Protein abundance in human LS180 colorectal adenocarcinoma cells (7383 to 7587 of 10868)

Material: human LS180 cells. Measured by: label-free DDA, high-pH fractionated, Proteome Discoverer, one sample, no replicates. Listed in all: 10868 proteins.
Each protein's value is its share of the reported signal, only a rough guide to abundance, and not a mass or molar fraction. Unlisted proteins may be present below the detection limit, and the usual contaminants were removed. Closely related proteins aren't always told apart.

Glycerol-3-phosphate dehydrogenase [NAD(+)], cytoplasmic (GPD1): 3.8 ppm; Nucleoside diphosphate kinase, mitochondrial (NME4): 3.8 ppm; CCR4-NOT transcription complex subunit 8 (CNOT8): 3.8 ppm; MOB kinase activator 3A (MOB3A): 3.8 ppm; Nephrocystin-3 (NPHP3): 3.8 ppm; Ephrin-B2 (EFNB2): 3.8 ppm; Ectodysplasin-A receptor-associated adapter protein (EDARADD): 3.8 ppm; Autism susceptibility gene 2 protein (AUTS2): 3.8 ppm; Vacuole membrane protein 1 (VMP1): 3.8 ppm; Tyrosinase (TYR): 3.8 ppm; Protein phosphatase 1 regulatory subunit 16A (PPP1R16A): 3.8 ppm; Serine/threonine-protein kinase 33 (STK33): 3.8 ppm; Post-GPI attachment to proteins factor 6 (PGAP6): 3.8 ppm; EF-hand calcium-binding domain-containing protein 7 (EFCAB7): 3.8 ppm; Pleckstrin homology domain-containing family N member 1 (PLEKHN1): 3.8 ppm; Zinc finger BED domain-containing protein 5 (ZBED5): 3.8 ppm; AT-rich interactive domain-containing protein 3A (ARID3A): 3.8 ppm; Liver carboxylesterase 1 (CES1): 3.8 ppm; Centrosomal protein of 68 kDa (CEP68): 3.8 ppm; Sideroflexin-5 (SFXN5): 3.8 ppm; Protein spire homolog 1 (SPIRE1): 3.7 ppm; Adenylate kinase isoenzyme 5 (AK5): 3.7 ppm.
Fibroblast growth factor-binding protein 1 (FGFBP1): 3.7 ppm; Rap guanine nucleotide exchange factor 1 (RAPGEF1): 3.7 ppm; Cytochrome P450 4X1 (CYP4X1): 3.7 ppm; snRNA-activating protein complex subunit 2 (SNAPC2): 3.7 ppm; Coiled-coil domain-containing protein 85B (CCDC85B): 3.7 ppm; Neuropilin-2 (NRP2): 3.7 ppm; Sterol 26-hydroxylase, mitochondrial (CYP27A1): 3.7 ppm; WD repeat-containing protein 19 (WDR19): 3.7 ppm; Hepatocyte nuclear factor 4-gamma (HNF4G): 3.7 ppm; Sodium/glucose cotransporter 1 (SLC5A1): 3.7 ppm; N-acylneuraminate-9-phosphatase (NANP): 3.7 ppm; Neural cell adhesion molecule L1 (L1CAM): 3.7 ppm; Zinc finger protein 408 (ZNF408): 3.7 ppm; Suppressor of cytokine signaling 6 (SOCS6): 3.7 ppm; TLC domain-containing protein 3A (TLCD3A): 3.7 ppm; Pleckstrin homology domain-containing family H member 3 (PLEKHH3): 3.7 ppm; BolA-like protein 1 (BOLA1): 3.7 ppm; Ras-related protein Rab-3A (RAB3A): 3.7 ppm; Vasculin (GPBP1): 3.7 ppm; CDAN1-interacting nuclease 1 (CDIN1): 3.7 ppm; m7GpppN-mRNA hydrolase (DCP2): 3.7 ppm; Prostate tumor-overexpressed gene 1 protein (PTOV1): 3.7 ppm.
Inhibitor of growth protein 5 (ING5): 3.7 ppm; Dolichyl pyrophosphate Glc1Man9GlcNAc2 alpha-1,3-glucosyltransferase (ALG8): 3.7 ppm; Plasminogen activator inhibitor 2 (SERPINB2): 3.7 ppm; Protein FAM117B (FAM117B): 3.7 ppm; Osteopetrosis-associated transmembrane protein 1 (OSTM1): 3.7 ppm; S phase cyclin A-associated protein in the endoplasmic reticulum (SCAPER): 3.7 ppm; Coiled-coil-helix-coiled-coil-helix domain-containing protein 7 (CHCHD7): 3.6 ppm; Malignant fibrous histiocytoma-amplified sequence 1 (MFHAS1): 3.6 ppm; Zinc finger protein 8 (ZNF8): 3.6 ppm; Toll-like receptor 3 (TLR3): 3.6 ppm; Neural proliferation differentiation and control protein 1 (NPDC1): 3.6 ppm; Meiotic nuclear division protein 1 homolog (MND1): 3.6 ppm; Thialysine N-epsilon-acetyltransferase (SAT2): 3.6 ppm; Protein HEXIM2 (HEXIM2): 3.6 ppm; Intraflagellar transport protein 57 homolog (IFT57): 3.6 ppm; Glycerol-3-phosphate acyltransferase 1, mitochondrial (GPAM): 3.6 ppm; Mitogen-activated protein kinase kinase kinase 11 (MAP3K11): 3.6 ppm; DNA polymerase subunit gamma-2 (POLG2): 3.6 ppm; Ataxin-1-like (ATXN1L): 3.6 ppm; Gap junction beta-1 protein (GJB1): 3.6 ppm; GPI alpha-1,4-mannosyltransferase I, stabilizing subunit (PIGX): 3.6 ppm; E3 ubiquitin-protein ligase PDZRN3 (PDZRN3): 3.6 ppm.
Inhibitor of nuclear factor kappa-B kinase subunit epsilon (IKBKE): 3.6 ppm; Semaphorin-7A (SEMA7A): 3.6 ppm; 2-oxoglutarate and iron-dependent oxygenase JMJD4 (JMJD4): 3.6 ppm; Excitatory amino acid transporter 1 (SLC1A3): 3.6 ppm; N-acetyllactosaminide beta-1,3-N-acetylglucosaminyltransferase 2 (B3GNT2): 3.6 ppm; BTB/POZ domain-containing protein 8 (BTBD8): 3.6 ppm; PHD finger protein 21A (PHF21A): 3.6 ppm; Tumor necrosis factor receptor superfamily member 1A (TNFRSF1A): 3.6 ppm; PHD finger protein 20 (PHF20): 3.6 ppm; Alpha-1-syntrophin (SNTA1): 3.6 ppm; Structure-specific endonuclease subunit SLX4 (SLX4): 3.6 ppm; Thrombospondin-1 (THBS1): 3.6 ppm; Zinc finger protein 524 (ZNF524): 3.6 ppm; Transmembrane protein 128 (TMEM128): 3.6 ppm; Novel acetylcholine receptor chaperone (TMEM35A): 3.5 ppm; Zinc finger and BTB domain-containing protein 48 (ZBTB48): 3.5 ppm; F-box/LRR-repeat protein 19 (FBXL19): 3.5 ppm; Clathrin heavy chain 2 (CLTCL1): 3.5 ppm; Presenilin-1 (PSEN1): 3.5 ppm; Synaptic vesicle glycoprotein 2A (SV2A): 3.5 ppm; Uridine-cytidine kinase 1 (UCK1): 3.5 ppm; Zinc finger protein 444 (ZNF444): 3.5 ppm.
Anaphase-promoting complex subunit CDC26 (CDC26): 3.5 ppm; Neuron navigator 3 (NAV3): 3.5 ppm; Myocyte-specific enhancer factor 2C (MEF2C): 3.5 ppm; Glutaminase liver isoform, mitochondrial (GLS2): 3.5 ppm; Serine/threonine-protein kinase Nek3 (NEK3): 3.5 ppm; Cell cycle control protein 50B (TMEM30B): 3.5 ppm; Selenoprotein M (SELENOM): 3.5 ppm; Centromere protein I (CENPI): 3.5 ppm; Olfactomedin-4 (OLFM4): 3.5 ppm; Myb/SANT-like DNA-binding domain-containing protein 2 (MSANTD2): 3.5 ppm; Choline kinase alpha (CHKA): 3.5 ppm; 5-phosphohydroxy-L-lysine phospho-lyase (PHYKPL): 3.5 ppm; Ski oncogene (SKI): 3.5 ppm; Probable RNA/DNA demethylase ALKBH6 (ALKBH6): 3.5 ppm; U6 snRNA (guanine-N(2))-methyltransferase THUMPD2 (THUMPD2): 3.5 ppm; N-alpha-acetyltransferase 38, NatC auxiliary subunit (NAA38): 3.5 ppm; Neurosecretory protein VGF (VGF): 3.5 ppm; Zinc finger protein 3 (ZNF3): 3.5 ppm; Androgen receptor (AR): 3.5 ppm; Zinc finger protein 277 (ZNF277): 3.5 ppm; MAPK regulated corepressor interacting protein 2 (MCRIP2): 3.5 ppm; Ribonuclease pancreatic (RNASE1): 3.5 ppm.
Golgi apparatus membrane protein TVP23 homolog B (TVP23B): 3.5 ppm; DENN domain-containing protein 2B (DENND2B): 3.5 ppm; NUAK family SNF1-like kinase 1 (NUAK1): 3.5 ppm; Integrin alpha-5 (ITGA5): 3.5 ppm; Mammalian ependymin-related protein 1 (EPDR1): 3.5 ppm; Protein arginine N-methyltransferase 6 (PRMT6): 3.5 ppm; UDP-N-acetylglucosamine transferase subunit ALG14 (ALG14): 3.5 ppm; Mucin-1 (MUC1): 3.5 ppm; Dol-P-Glc:Glc(2)Man(9)GlcNAc(2)-PP-Dol alpha-1,2-glucosyltransferase (ALG10): 3.5 ppm; Ataxin-1 (ATXN1): 3.5 ppm; Homeobox protein Hox-A11 (HOXA11): 3.5 ppm; Beta-galactoside alpha-2,6-sialyltransferase 1 (ST6GAL1): 3.4 ppm; DnaJ homolog subfamily C member 14 (DNAJC14): 3.4 ppm; VPS10 domain-containing receptor SorCS2 (SORCS2): 3.4 ppm; Zinc finger and SCAN domain-containing protein 26 (ZSCAN26): 3.4 ppm; Rhomboid domain-containing protein 2 (RHBDD2): 3.4 ppm; Histone deacetylase 8 (HDAC8): 3.4 ppm; Mediator of RNA polymerase II transcription subunit 10 (MED10): 3.4 ppm; Centrosomal protein of 57 kDa (CEP57): 3.4 ppm; DDB1- and CUL4-associated factor 5 (DCAF5): 3.4 ppm; Cytoskeleton-associated protein 2-like (CKAP2L): 3.4 ppm; Mediator of RNA polymerase II transcription subunit 26 (MED26): 3.4 ppm.
Protein ENTREP3 (ENTREP3): 3.4 ppm; Protein tweety homolog 3 (TTYH3): 3.4 ppm; tRNA wybutosine-synthesizing protein 4 (LCMT2): 3.4 ppm; Protein Smaug homolog 1 (SAMD4A): 3.4 ppm; PHD finger protein 1 (PHF1): 3.4 ppm; Alpha-(1,3)-fucosyltransferase 4 (FUT4): 3.4 ppm; E3 ubiquitin-protein ligase MARCHF6 (MARCHF6): 3.4 ppm; Ras association domain-containing protein 1 (RASSF1): 3.4 ppm; Structure-specific endonuclease subunit EME1 (EME1): 3.4 ppm; Eukaryotic translation initiation factor 4E type 3 (EIF4E3): 3.4 ppm; Serine/threonine-protein kinase 35 (STK35): 3.4 ppm; Ankyrin repeat domain-containing protein SOWAHB (SOWAHB): 3.4 ppm; EF-hand calcium-binding domain-containing protein 14 (EFCAB14): 3.4 ppm; Protein ILRUN (ILRUN): 3.4 ppm; Arf-GAP with Rho-GAP domain, ANK repeat and PH domain-containing protein 3 (ARAP3): 3.4 ppm; Zinc finger and BTB domain-containing protein 5 (ZBTB5): 3.4 ppm; Extracellular sulfatase Sulf-2 (SULF2): 3.4 ppm; Zinc finger protein 16 (ZNF16): 3.4 ppm; Zinc finger protein ZFPM1 (ZFPM1): 3.4 ppm; Putative monooxygenase p33MONOX (KIAA1191): 3.4 ppm; Membrane-bound glycerophospholipid O-acyltransferase 1 (MBOAT1): 3.4 ppm; Ubiquitin carboxyl-terminal hydrolase 37 (USP37): 3.4 ppm.
Actin-binding LIM protein 3 (ABLIM3): 3.4 ppm; Long-chain-fatty-acid--CoA ligase 6 (ACSL6): 3.4 ppm; Pleckstrin homology-like domain family A member 2 (PHLDA2): 3.4 ppm; DNA-binding protein RFX7 (RFX7): 3.4 ppm; Collagen alpha-1(VI) chain (COL6A1): 3.4 ppm; Transmembrane protein 186 (TMEM186): 3.4 ppm; Zinc finger homeobox protein 3 (ZFHX3): 3.4 ppm; Very long chain fatty acid elongase 5 (ELOVL5): 3.4 ppm; Centrosomal protein POC5 (POC5): 3.4 ppm; Coiled-coil domain-containing protein 117 (CCDC117): 3.4 ppm; Sphingosine 1-phosphate receptor 2 (S1PR2): 3.4 ppm; Protein phosphatase 1 regulatory subunit 35 (PPP1R35): 3.4 ppm; SKA complex subunit 1 (SKA1): 3.4 ppm; Kelch domain-containing protein 10 (KLHDC10): 3.4 ppm; Guanine nucleotide exchange factor for Rab-3A (RAB3IL1): 3.4 ppm; Ubiquinol-cytochrome c reductase complex assembly factor 4 (UQCC4): 3.4 ppm; Solute carrier organic anion transporter family member 2A1 (SLCO2A1): 3.4 ppm; Transcription elongation factor A protein-like 1 (TCEAL1): 3.4 ppm; Phospholipid-transporting ATPase VA (ATP10A): 3.4 ppm; E3 SUMO-protein ligase ZBED1 (ZBED1): 3.4 ppm; Cysteine-rich and transmembrane domain-containing protein 1 (CYSTM1): 3.3 ppm; Transcription factor E4F1 (E4F1): 3.3 ppm.
Kelch repeat and BTB domain-containing protein 7 (KBTBD7): 3.3 ppm; MARVEL domain-containing protein 3 (MARVELD3): 3.3 ppm; AN1-type zinc finger protein 5 (ZFAND5): 3.3 ppm; Cell division cycle-associated protein 7 (CDCA7): 3.3 ppm; Interferon gamma receptor 1 (IFNGR1): 3.3 ppm; Leptin receptor overlapping transcript-like 1 (LEPROTL1): 3.3 ppm; Tax1-binding protein 3 (TAX1BP3): 3.3 ppm; Protein N-lysine methyltransferase METTL21D (VCPKMT): 3.3 ppm; Swi5-dependent recombination DNA repair protein 1 homolog (SFR1): 3.3 ppm; Cathepsin E (CTSE): 3.3 ppm; Protein-L-histidine N-pros-methyltransferase (METTL9): 3.3 ppm; Proton myo-inositol cotransporter (SLC2A13): 3.3 ppm; Normal mucosa of esophagus-specific gene 1 protein (NMES1): 3.3 ppm; Interleukin-1 receptor accessory protein (IL1RAP): 3.3 ppm; Histone H1.1 (H1-1): 3.3 ppm; Collagen alpha-1(XVIII) chain (COL18A1): 3.3 ppm; Mediator of RNA polymerase II transcription subunit 22 (MED22): 3.3 ppm; Putative histone-lysine N-methyltransferase PRDM6 (PRDM6): 3.3 ppm; N-acetylgalactosamine-6-sulfatase (GALNS): 3.3 ppm; Fatty acid-binding protein, brain (FABP7): 3.3 ppm; F-box/LRR-repeat protein 4 (FBXL4): 3.3 ppm; Neuralized-like protein 4 (NEURL4): 3.3 ppm.
ER lumen protein-retaining receptor 1 (KDELR1): 3.3 ppm; Cell adhesion molecule 1 (CADM1): 3.3 ppm; Pecanex-like protein 3 (PCNX3): 3.3 ppm; Epithelial sodium channel subunit alpha (SCNN1A): 3.3 ppm; Phosphoglycerate kinase 2 (PGK2): 3.3 ppm; Vacuolar ATPase assembly protein VMA22 (VMA22): 3.3 ppm; DNA-directed DNA/RNA polymerase mu (POLM): 3.3 ppm.